## L-type lectin-like domain-containing protein (ile-2) in Caenorhabditis elegans

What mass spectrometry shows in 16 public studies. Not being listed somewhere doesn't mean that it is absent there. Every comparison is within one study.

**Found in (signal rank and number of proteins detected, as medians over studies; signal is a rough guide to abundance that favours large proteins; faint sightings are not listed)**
- dauer larva  no. 1000 of 3100 (1 study)
- larva  no. 1100 of 3300 (1 study)
- intestine  no. 1100 of 2100 (1 study)
- whole body  no. 1800 of 5100 (4 studies, 1200 to 2400)
- whole organism  no. 2000 of 5100 (3 studies, 990 to 2600)
- whole animal  no. 2000 of 5000 (3 studies, 1900 to 2800)
- young adult  no. 2900 of 5200 (2 studies, 2500 to 3300)

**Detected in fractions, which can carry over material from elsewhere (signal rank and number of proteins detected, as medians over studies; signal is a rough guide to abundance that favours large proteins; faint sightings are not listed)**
- whole animal, polysomes  no. 870 of 2900 (1 study)

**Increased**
- added Sip1 vs no added chaperone — insoluble fraction of lysate from non-synchronized hsp-17 deletion Caenorhabditis elegans heated at 37 °C — 1.5× (n=4)

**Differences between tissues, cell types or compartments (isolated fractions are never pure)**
- gonad vs intestine, single-worm tissue — Caenorhabditis elegans — 20× lower (n=6)
- gonad vs intestine, tissue pooled from five worms — Caenorhabditis elegans — 19× lower (n=4)
- gonad vs intestine — Caenorhabditis elegans — 30× lower (n=3)